Ataxin 2 like (ATXN2L) in Chlorocebus sabaeus

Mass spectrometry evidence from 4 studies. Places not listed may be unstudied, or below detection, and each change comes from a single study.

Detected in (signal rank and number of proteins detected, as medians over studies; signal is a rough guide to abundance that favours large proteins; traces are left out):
- COS-7 cells — no. 750 of 7900 (1 study)
- Vero E6 cells (Chlorocebus sabaeus with Severe acute respiratory syndrome coronavirus 2) — no. 670 of 4400 (3 studies, 660 to 1300)
- Vero E6 cells — no. 810 of 5100 (2 studies, 790 to 830)